risp (Cytochrome b-c1 complex subunit Rieske, mitochondrial) in Chlamydomonas reinhardtii [Q8HEB4]

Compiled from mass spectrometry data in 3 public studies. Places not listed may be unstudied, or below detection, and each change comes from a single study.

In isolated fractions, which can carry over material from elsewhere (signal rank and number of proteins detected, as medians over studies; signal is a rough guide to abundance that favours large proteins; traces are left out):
- cultured cells, mitochondria: rank 91 of 600 (1 study)
- cultured cells, thylakoids: rank 390 of 2200 (1 study)
- cultured cells, membranes: rank 490 of 1800 (1 study)